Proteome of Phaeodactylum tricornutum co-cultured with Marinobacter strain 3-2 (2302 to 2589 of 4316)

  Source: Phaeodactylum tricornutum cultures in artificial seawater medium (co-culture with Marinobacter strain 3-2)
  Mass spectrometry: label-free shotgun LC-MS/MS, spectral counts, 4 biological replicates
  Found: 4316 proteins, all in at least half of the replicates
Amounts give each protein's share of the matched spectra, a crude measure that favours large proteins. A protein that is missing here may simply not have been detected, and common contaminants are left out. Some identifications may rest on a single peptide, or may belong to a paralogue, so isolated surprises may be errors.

| id | description | matched species | abundance (ppm) |
| --- | --- | --- | --- |
| Phatr3_EG00084.p1 |  |  | 82 |
| TAL | Transaldolase {ECO:0000256 |  | 82 |
| Phatr3_EG01519.p1 |  |  | 82 |
| Phatr3_J7810.p1 | Predicted protein {ECO:0000313 |  | 82 |
| Phatr3_J45345.p1 | Predicted protein {ECO:0000313 |  | 82 |
| Phatr3_J43222.p1 | Predicted protein {ECO:0000313 |  | 82 |
| Phatr3_EG01687.p1 |  |  | 82 |
| Phatr3_J48857.p1 | Predicted protein {ECO:0000313 |  | 82 |
| PTUMPS | Uridine-5-monophosphate synthase {ECO:0000313 |  | 82 |
| Phatr3_J1129.p1 | Glycerol-3-phosphate dehydrogenase {ECO:0000256 |  | 82 |
| Phatr3_J47199.p1 | Predicted protein {ECO:0000313 |  | 82 |
| Phatr3_J46100.p1 | Predicted protein {ECO:0000313 |  | 82 |
| Phatr3_J50592.p1 | Predicted protein {ECO:0000313 |  | 82 |
| Phatr3_J46343.p1 | Predicted protein {ECO:0000313 |  | 82 |
| Phatr3_EG02549.p1 | Predicted protein {ECO:0000313 |  | 82 |
| Phatr3_J49386.p1 | Predicted protein {ECO:0000313 |  | 82 |
| RPL14 | Predicted protein {ECO:0000313 |  | 82 |
| SEC13 | Predicted protein {ECO:0000313 |  | 82 |
| Phatr3_J34908.p1 | Predicted protein {ECO:0000313 |  | 82 |
| Phatr3_J43857.p1 | Predicted protein {ECO:0000313 |  | 82 |
| Phatr3_draftJ371.p1 | Predicted protein {ECO:0000313 |  | 82 |
| Phatr3_J43164.p1 | Predicted protein {ECO:0000313 |  | 82 |
| Phatr3_J7107.p1 | Predicted protein {ECO:0000313 |  | 82 |
| Phatr3_J50111.p1 | Predicted protein {ECO:0000313 |  | 82 |
| Phatr3_J47338.p1 | Predicted protein {ECO:0000313 |  | 82 |
| Phatr3_J41220.p1 | Predicted protein {ECO:0000313 |  | 82 |
| Phatr3_J45223.p1 | Predicted protein {ECO:0000313 |  | 82 |
| Phatr3_J43594.p1 | Predicted protein {ECO:0000313 |  | 82 |
| acpP | Acyl carrier protein | Phaeodactylum tricornutum | 82 |
| Phatr3_J15423.p1 | Predicted protein {ECO:0000313 |  | 82 |
| Phatr3_J34715.p1 | Predicted protein {ECO:0000313 |  | 82 |
| Phatr3_J38107.p1 | Predicted protein {ECO:0000313 |  | 82 |
| Phatr3_J42649.p1 | Predicted protein {ECO:0000313 |  | 82 |
| 2785629528 | Ga0264245_0801 type IV pilus assembly protein PilA | Marinobacter sp. | 82 |
| Phatr3_J43693.p1 | Predicted protein {ECO:0000313 |  | 82 |
| Phatr3_draftJ1691.p1 | Predicted protein {ECO:0000313 |  | 82 |
| psbH | Photosystem II reaction center protein H | Phaeodactylum tricornutum | 82 |
| Phatr3_J9709.p1 | Acyl carrier protein {ECO:0000256 |  | 82 |
| Phatr3_J34631.p1 | Predicted protein {ECO:0000313 |  | 82 |
| Phatr3_EG00599.p1 |  |  | 82 |
| Phatr3_J11192.p1 | Predicted protein {ECO:0000313 |  | 82 |
| Phatr3_J42497.p1 | Predicted protein {ECO:0000313 |  | 82 |
| PFK_1 | Pyrophosphate-dependent phosphofructose kinase {ECO:0000313 |  | 82 |
| Phatr3_J38261.p1 | Predicted protein {ECO:0000313 |  | 82 |
| Phatr3_J41476.p1 | Predicted protein {ECO:0000313 |  | 82 |
| Phatr3_J42800.p1 | Predicted protein {ECO:0000313 |  | 82 |
| Phatr3_J43047.p1 |  |  | 82 |
| Phatr3_J47275.p1 | Predicted protein {ECO:0000313 |  | 82 |
| Phatr3_EG01034.p1 |  |  | 82 |
| Phatr3_EG01992.p1 |  |  | 82 |
| Phatr3_J46513.p1 | Predicted protein {ECO:0000313 |  | 82 |
| Phatr3_EG01326.p1 |  |  | 77 |
| Phatr3_J41667.p1 | Autophagy-related protein 3 {ECO:0000256 |  | 77 |
| Phatr3_J45953.p1 | Predicted protein {ECO:0000313 |  | 77 |
| Phatr3_J19762.p1 | Predicted protein {ECO:0000313 |  | 77 |
| Phatr3_J50303.p1 | Autophagy-related protein {ECO:0000256 |  | 77 |
| Phatr3_J1719.p1 | Predicted protein {ECO:0000313 |  | 77 |
| rpoA | DNA-directed RNA polymerase subunit alpha | Phaeodactylum tricornutum | 77 |
| Phatr3_EG02361.p1 | Predicted protein {ECO:0000313 |  | 77 |
| CDKA2 | Predicted protein {ECO:0000313 |  | 77 |
| Phatr3_J12887.p1 | Predicted protein {ECO:0000313 |  | 77 |
| Phatr3_J44186.p1 | Predicted protein {ECO:0000313 |  | 76 |
| Phatr3_J42861.p1 | Predicted protein {ECO:0000313 |  | 76 |
| Phatr3_J42975.p1 | Predicted protein {ECO:0000313 |  | 76 |
| Phatr3_J48166.p1 | Predicted protein {ECO:0000313 |  | 76 |
| SSDH | Succinate semialdehyde dehydrogenase {ECO:0000313 |  | 76 |
| Phatr3_EG00136.p1 |  |  | 76 |
| Phatr3_EG02194.p1 | Predicted protein {ECO:0000313 |  | 76 |
| Phatr3_J45697.p1 | Predicted protein {ECO:0000313 |  | 76 |
| Phatr3_EG01894.p1 | Predicted protein {ECO:0000313 |  | 76 |
| Phatr3_J47797.p1 | Predicted protein {ECO:0000313 |  | 76 |
| 2785629030 | Ga0264245_0303 uncharacterized peroxidase-related enzyme | Marinobacter sp. | 76 |
| Phatr3_J45715.p1 | Predicted protein {ECO:0000313 |  | 75 |
| Phatr3_J35971.p1 | Predicted protein {ECO:0000313 |  | 75 |
| Phatr3_J48787.p1 | Predicted protein {ECO:0000313 |  | 75 |
| Phatr3_J30092.p1 | Predicted protein {ECO:0000313 |  | 75 |
| SUFD1 | Predicted protein {ECO:0000313 |  | 75 |
| Phatr3_J45376.p1 | Predicted protein {ECO:0000313 |  | 75 |
| Phatr3_J47494.p1 | Predicted protein {ECO:0000313 |  | 75 |
| rps14 | Small ribosomal subunit protein uS14c | Phaeodactylum tricornutum | 75 |
| Phatr3_J10005.p1 |  |  | 75 |
| ADY18530.1 | NADH dehydrogenase subunit 11 (mitochondrion) | Phaeodactylum tricornutum | 75 |
| Phatr3_J37018.p1 | Predicted protein {ECO:0000313 |  | 75 |
| Phatr3_J9033.p1 | Predicted protein {ECO:0000313 |  | 75 |
| Phatr3_J7679.p1 | Predicted protein {ECO:0000313 |  | 75 |
| Phatr3_J22703.p1 | Predicted protein {ECO:0000313 |  | 75 |
| Phatr3_J52684.p1 | Predicted protein {ECO:0000313 |  | 75 |
| Phatr3_J43641.p1 | Predicted protein {ECO:0000313 |  | 75 |
| Phatr3_J18067.p1 |  |  | 75 |
| NTT1 | Nucleotide transporter 1 {ECO:0000313 |  | 75 |
| Phatr3_J33304.p1 | Predicted protein {ECO:0000313 |  | 75 |
| Phatr3_J49827.p1 | Predicted protein {ECO:0000313 |  | 75 |
| Phatr3_J31927.p1 | Predicted protein {ECO:0000313 |  | 75 |
| Phatr3_J43541.p1 |  |  | 75 |
| Phatr3_J22019.p1 | Predicted protein {ECO:0000313 |  | 75 |
| Phatr3_J42872.p1 | Predicted protein {ECO:0000313 |  | 75 |
| Phatr3_J11318.p1 | Predicted protein {ECO:0000313 |  | 75 |
| Phatr3_J46122.p1 | Predicted protein {ECO:0000313 |  | 75 |
| Phatr3_J46157.p1 | Predicted protein {ECO:0000313 |  | 75 |
| Phatr3_J19821.p1 | Cytosolic Fe-S cluster assembly factor NUBP1 homolog {ECO:0000256 |  | 75 |
| Phatr3_J1859.p1 | Predicted protein {ECO:0000313 |  | 75 |
| Phatr3_EG01761.p1 |  |  | 75 |
| Phatr3_EG00761.p1 |  |  | 75 |
| Phatr3_J45547.p1 | Predicted protein {ECO:0000313 |  | 75 |
| Phatr3_J39942.p1 | Predicted protein {ECO:0000313 |  | 75 |
| Phatr3_J47129.p1 | Predicted protein {ECO:0000313 |  | 75 |
| Phatr3_J49121.p1 | Predicted protein {ECO:0000313 |  | 75 |
| Phatr3_J35625.p1 | Predicted protein {ECO:0000313 |  | 75 |
| Phatr3_J44072.p1 | Predicted protein {ECO:0000313 |  | 75 |
| Phatr3_J20318.p1 | Predicted protein {ECO:0000313 |  | 75 |
| Phatr3_J22597.p1 | Predicted protein {ECO:0000313 |  | 75 |
| Phatr3_J31632.p1 | Predicted protein {ECO:0000313 |  | 75 |
| Phatr3_J47212.p1 | Predicted protein {ECO:0000313 |  | 75 |
| Phatr3_J46579.p1 | Predicted protein {ECO:0000313 |  | 75 |
| Phatr3_J44387.p1 |  |  | 75 |
| Phatr3_J36662.p1 | Predicted protein {ECO:0000313 |  | 75 |
| Phatr3_EG02649.p1 | Predicted protein {ECO:0000313 |  | 75 |
| Phatr3_J46990.p1 | Predicted protein {ECO:0000313 |  | 75 |
| Phatr3_J55176.p1 | Predicted protein {ECO:0000313 |  | 75 |
| Phatr3_J12981.p1 | Predicted protein {ECO:0000313 |  | 75 |
| Phatr3_J43551.p1 | Predicted protein {ECO:0000313 |  | 75 |
| Phatr3_J48482.p1 | Predicted protein {ECO:0000313 |  | 75 |
| Phatr3_J43243.p1 | Predicted protein {ECO:0000313 |  | 75 |
| Phatr3_draftJ1367.p1 | UMP-CMP kinase {ECO:0000256 |  | 75 |
| Phatr3_J46405.p1 | Predicted protein {ECO:0000313 |  | 75 |
| Phatr3_J18533.p1 | Predicted protein {ECO:0000313 |  | 75 |
| Phatr3_EG01965.p1 | Predicted protein {ECO:0000313 |  | 75 |
| Phatr3_J42904.p1 | Predicted protein {ECO:0000313 |  | 75 |
| Phatr3_J41351.p1 | Predicted protein {ECO:0000313 |  | 75 |
| PHERS | Phenylalanyl-trna synthetase class IIc family protein {ECO:0000313 |  | 75 |
| Phatr3_J38174.p1 | Predicted protein {ECO:0000313 |  | 75 |
| Phatr3_J26077.p1 | Predicted protein {ECO:0000313 |  | 75 |
| Phatr3_EG00143.p1 |  |  | 75 |
| Phatr3_J47062.p1 | Predicted protein {ECO:0000313 |  | 75 |
| Phatr3_J7073.p1 | Predicted protein {ECO:0000313 |  | 75 |
| HBRM | Predicted protein {ECO:0000313 |  | 75 |
| Phatr3_J14927.p1 | Predicted protein {ECO:0000313 |  | 75 |
| Phatr3_J39093.p1 | Predicted protein {ECO:0000313 |  | 75 |
| Phatr3_J47562.p1 | Predicted protein {ECO:0000313 |  | 75 |
| Phatr3_J50210.p1 | Predicted protein {ECO:0000313 |  | 75 |
| Phatr3_J10531.p1 |  |  | 75 |
| Phatr3_J43428.p1 | Predicted protein {ECO:0000313 |  | 75 |
| Phatr3_J33014.p1 | Predicted protein {ECO:0000313 |  | 75 |
| Phatr3_J46969.p1 | Predicted protein {ECO:0000313 |  | 75 |
| Phatr3_J34157.p1 | Predicted protein {ECO:0000313 |  | 75 |
| Phatr3_J48420.p1 | Predicted protein {ECO:0000313 |  | 75 |
| Phatr3_J6606.p1 | Predicted protein {ECO:0000313 |  | 75 |
| Phatr3_J54703.p1 | Udp-n-acetylglucosamine pyrophosphorylase {ECO:0000313 |  | 75 |
| Phatr3_J43729.p1 | Predicted protein {ECO:0000313 |  | 75 |
| 2785631432 | Ga0264245_2705 2-oxoglutarate dehydrogenase E2 component | Marinobacter sp. | 75 |
| Phatr3_EG00155.p1 |  |  | 75 |
| Phatr3_J45339.p1 | Predicted protein {ECO:0000313 |  | 75 |
| Phatr3_J43228.p1 | Predicted protein {ECO:0000313 |  | 70 |
| Phatr3_EG01470.p1 |  |  | 70 |
| Phatr3_draftJ116.p1 | Predicted protein {ECO:0000313 |  | 70 |
| Phatr3_J47348.p1 | Predicted protein {ECO:0000313 |  | 70 |
| Phatr3_EG00979.p1 |  |  | 70 |
| Phatr3_J49350.p1 | Predicted protein {ECO:0000313 |  | 70 |
| psaC | Photosystem I iron-sulfur center | Phaeodactylum tricornutum | 70 |
| Phatr3_J48058.p1 | Predicted protein {ECO:0000313 |  | 70 |
| Phatr3_J46770.p1 | Predicted protein {ECO:0000313 |  | 70 |
| Phatr3_J54143.p1 |  |  | 70 |
| Phatr3_J46212.p1 | Predicted protein {ECO:0000313 |  | 70 |
| Phatr3_J29983.p1 | Predicted protein {ECO:0000313 |  | 70 |
| Phatr3_J39711.p1 | Predicted protein {ECO:0000313 |  | 70 |
| Phatr3_J7088.p1 | Predicted protein {ECO:0000313 |  | 70 |
| Phatr3_J54169.p1 | Alpha glucosidase II {ECO:0000313 |  | 70 |
| Phatr3_J43598.p1 | Predicted protein {ECO:0000313 |  | 70 |
| Phatr3_J48489.p1 | Predicted protein {ECO:0000313 |  | 70 |
| Phatr3_J9372.p1 | Predicted protein {ECO:0000313 |  | 70 |
| 2785631429 | Ga0264245_2702 succinyl-CoA synthetase (ADP-forming) alpha subunit | Marinobacter sp. | 70 |
| Phatr3_J46613.p1 | Predicted protein {ECO:0000313 |  | 70 |
| Phatr3_J46750.p1 | Predicted protein {ECO:0000313 |  | 70 |
| Phatr3_J37681.p1 | Predicted protein {ECO:0000313 |  | 70 |
| RFC2 | Predicted protein {ECO:0000313 |  | 70 |
| Phatr3_J11016.p1 | Predicted protein {ECO:0000313 |  | 70 |
| Phatr3_EG01468.p1 |  |  | 70 |
| GPI_2 | Glucose-6-phosphate isomerase {ECO:0000256 |  | 70 |
| Phatr3_J34531.p1 | Predicted protein {ECO:0000313 |  | 70 |
| Phatr3_EG01488.p1 |  |  | 70 |
| FABZ_2 | 3R-hydroxyacyl- |  | 70 |
| Phatr3_J35063.p1 | Predicted protein {ECO:0000313 |  | 69 |
| Phatr3_J54067.p1 | Histone-like transcription factor {ECO:0000313 |  | 69 |
| Phatr3_J45146.p1 | Predicted protein {ECO:0000313 |  | 69 |
| 2785629466 | Ga0264245_0739 Fe-Mn family superoxide dismutase | Marinobacter sp. | 69 |
| Phatr3_EG01367.p1 |  |  | 69 |
| Phatr3_J11940.p1 |  |  | 69 |
| Phatr3_J49396.p1 | Predicted protein {ECO:0000313 |  | 69 |
| Phatr3_J21791.p1 | Predicted protein {ECO:0000313 |  | 69 |
| Phatr3_J46872.p1 | Predicted protein {ECO:0000313 |  | 69 |
| Phatr3_J45453.p1 | Predicted protein {ECO:0000313 |  | 69 |
| Phatr3_J50384.p1 | Predicted protein {ECO:0000313 |  | 69 |
| Phatr3_J46491.p1 | Predicted protein {ECO:0000313 |  | 69 |
| Phatr3_EG00549.p1 |  |  | 69 |
| Phatr3_J46597.p1 | Predicted protein {ECO:0000313 |  | 69 |
| EPSPSY | 3-phosphoshikimate 1-carboxyvinyltransferase {ECO:0000256 |  | 69 |
| Phatr3_J38325.p1 | Predicted protein {ECO:0000313 |  | 69 |
| Phatr3_J49974.p1 | Predicted protein {ECO:0000313 |  | 69 |
| Phatr3_J20424.p1 | Urea transporter {ECO:0000313 |  | 69 |
| Phatr3_EG02476.p1 | Predicted protein {ECO:0000313 |  | 69 |
| Phatr3_J32218.p1 | Predicted protein {ECO:0000313 |  | 69 |
| Phatr3_J43746.p1 |  |  | 69 |
| Phatr3_J16147.p1 |  |  | 69 |
| Phatr3_J48426.p1 | Predicted protein {ECO:0000313 |  | 69 |
| Phatr3_J38165.p1 | Predicted protein {ECO:0000313 |  | 69 |
| Phatr3_EG02469.p1 | Predicted protein {ECO:0000313 |  | 69 |
| Phatr3_EG00862.p1 |  |  | 69 |
| Phatr3_J48485.p1 | Predicted protein {ECO:0000313 |  | 69 |
| Phatr3_J34247.p1 | Predicted protein {ECO:0000313 |  | 69 |
| Phatr3_J17372.p1 | Predicted protein {ECO:0000313 |  | 69 |
| Phatr3_J7755.p1 | Predicted protein {ECO:0000313 |  | 69 |
| Phatr3_J47448.p1 | Predicted protein {ECO:0000313 |  | 69 |
| Phatr3_J11235.p1 | Predicted protein {ECO:0000313 |  | 69 |
| Phatr3_J14917.p1 | Predicted protein {ECO:0000313 |  | 69 |
| PGM_1 | Mutase phosphoglucomutase {ECO:0000313 |  | 68 |
| Phatr3_EG01543.p1 |  |  | 68 |
| Phatr3_J42843.p1 | Predicted protein {ECO:0000313 |  | 68 |
| Phatr3_J37078.p1 | Predicted protein {ECO:0000313 |  | 68 |
| 2785632673 | Ga0264245_3946 translation elongation factor 2 (EF-2/EF-G) | Marinobacter sp. | 68 |
| Phatr3_EG00152.p1 |  |  | 68 |
| Phatr3_J47180.p1 | Predicted protein {ECO:0000313 |  | 68 |
| HEMF_3 | Coproporphyrinogen oxidase {ECO:0000313 |  | 68 |
| Phatr3_EG02601.p1 | Predicted protein {ECO:0000313 |  | 68 |
| Phatr3_J10196.p1 | Ribosomal protein L37 {ECO:0000256 |  | 68 |
| Phatr3_J7660.p1 | Predicted protein {ECO:0000313 |  | 68 |
| Phatr3_J44549.p1 | Predicted protein {ECO:0000313 |  | 68 |
| Phatr3_EG02262.p1 | Predicted protein {ECO:0000313 |  | 68 |
| Phatr3_J50029.p1 | Predicted protein {ECO:0000313 |  | 68 |
| Phatr3_J13158.p1 | Predicted protein {ECO:0000313 |  | 68 |
| Phatr3_J39635.p1 | Predicted protein {ECO:0000313 |  | 68 |
| Phatr3_EG02216.p1 | Predicted protein {ECO:0000313 |  | 68 |
| KCT1 | Beta-ketoacyl-coa thiolase {ECO:0000313 |  | 68 |
| RPL20 | 50S ribosomal protein L20 {ECO:0000256 |  | 68 |
| Phatr3_J11403.p1 | Predicted protein {ECO:0000313 |  | 68 |
| Phatr3_draftJ977.p1 | Predicted protein {ECO:0000313 |  | 68 |
| Phatr3_J49189.p1 | Predicted protein {ECO:0000313 |  | 68 |
| Phatr3_J46924.p1 | Predicted protein {ECO:0000313 |  | 68 |
| Phatr3_J22247.p1 | Serine/threonine-protein phosphatase {ECO:0000256 |  | 68 |
| Phatr3_J50076.p1 | Predicted protein {ECO:0000313 |  | 68 |
| Phatr3_J46154.p1 | Predicted protein {ECO:0000313 |  | 68 |
| Phatr3_J35958.p1 | Predicted protein {ECO:0000313 |  | 68 |
| Phatr3_J32860.p1 | Predicted protein {ECO:0000313 |  | 68 |
| Phatr3_J12577.p1 |  |  | 68 |
| Phatr3_J48607.p1 | Predicted protein {ECO:0000313 |  | 68 |
| Phatr3_J44561.p1 | Predicted protein {ECO:0000313 |  | 68 |
| Phatr3_EG00276.p1 |  |  | 68 |
| Phatr3_J48381.p1 | Predicted protein {ECO:0000313 |  | 68 |
| Phatr3_EG00291.p1 |  |  | 68 |
| Phatr3_J45960.p1 | Carboxypeptidase {ECO:0000256 |  | 68 |
| D-LCR | D-lactate dehydrogenase {ECO:0000313 |  | 68 |
| Phatr3_J13034.p1 | Iron carrier {ECO:0000313 |  | 68 |
| ERD | Early-response-to-dehydration protein {ECO:0000313 |  | 68 |
| Phatr3_J47019.p1 | Predicted protein {ECO:0000313 |  | 68 |
| Phatr3_J13834.p1 | Predicted protein {ECO:0000313 |  | 68 |
| Phatr3_J19669.p1 | Predicted protein {ECO:0000313 |  | 68 |
| Phatr3_EG02591.p1 | Predicted protein {ECO:0000313 |  | 68 |
| Phatr3_J48517.p1 | Predicted protein {ECO:0000313 |  | 68 |
| rpl19 | Large ribosomal subunit protein bL19c | Phaeodactylum tricornutum | 68 |
| Phatr3_EG02387.p1 | Predicted protein {ECO:0000313 |  | 68 |
| Phatr3_J16032.p1 |  |  | 68 |
| Phatr3_J33325.p1 | Predicted protein {ECO:0000313 |  | 68 |
| Phatr3_J31375.p1 | Predicted protein {ECO:0000313 |  | 68 |
| Phatr3_J13777.p1 | Predicted protein {ECO:0000313 |  | 63 |
| Phatr3_J43336.p1 | Predicted protein {ECO:0000313 |  | 63 |
| Phatr3_J10902.p1 | Predicted protein {ECO:0000313 |  | 63 |
| 2785628832 | Ga0264245_0105 hypothetical protein | Marinobacter sp. | 63 |
| Phatr3_J36666.p1 | Predicted protein {ECO:0000313 |  | 63 |
| Phatr3_J46328.p1 | Predicted protein {ECO:0000313 |  | 63 |
| Phatr3_J42593.p1 | Predicted protein {ECO:0000313 |  | 63 |
| Phatr3_J18859.p1 | 60S ribosomal protein L36 {ECO:0000256 |  | 63 |
| Phatr3_J47426.p1 | Predicted protein {ECO:0000313 |  | 63 |
| Phatr3_J50535.p1 | Predicted protein {ECO:0000313 |  | 63 |
| Phatr3_J46479.p1 | Translation initiation factor eif-2bgamma {ECO:0000313 |  | 63 |
| Phatr3_J33329.p1 | Predicted protein {ECO:0000313 |  | 63 |
| RPS19 | Predicted protein {ECO:0000313 |  | 63 |
| Phatr3_J7026.p1 |  |  | 63 |
| Phatr3_J45182.p1 | Predicted protein {ECO:0000313 |  | 63 |
| Phatr3_J19103.p1 | Predicted protein {ECO:0000313 |  | 63 |
| GLRXM1 | Glutaredoxin {ECO:0000313 |  | 63 |
| Phatr3_J34859.p1 | Predicted protein {ECO:0000313 |  | 63 |
| Phatr3_J9123.p1 | Predicted protein {ECO:0000313 |  | 62 |
| Phatr3_draftJ1828.p1 |  |  | 62 |
| Phatr3_J46160.p1 | Predicted protein {ECO:0000313 |  | 62 |
| Phatr3_J25334.p1 | Predicted protein {ECO:0000313 |  | 62 |
| Phatr3_J18927.p1 | Predicted protein {ECO:0000313 |  | 62 |
| Phatr3_J47072.p1 |  |  | 62 |
| Phatr3_J50387.p1 | Predicted protein {ECO:0000313 |  | 62 |
| Phatr3_EG02032.p1 |  |  | 62 |